CTHT_0037740, Fatty acid synthase subunit alpha in Chaetomium thermophilum

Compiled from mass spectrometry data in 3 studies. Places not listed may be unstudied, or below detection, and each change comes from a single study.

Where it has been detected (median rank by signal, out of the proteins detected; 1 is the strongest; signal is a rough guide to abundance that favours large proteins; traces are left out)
• mycelium; no. 63 of 3700 (1 study)
• cultured cells; no. 360 of 5000 (1 study)

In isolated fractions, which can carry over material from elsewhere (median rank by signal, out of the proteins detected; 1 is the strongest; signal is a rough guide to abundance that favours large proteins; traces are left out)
• cultured cells, high-molecular-weight SEC fractions; no. 61 of 3000 (1 study)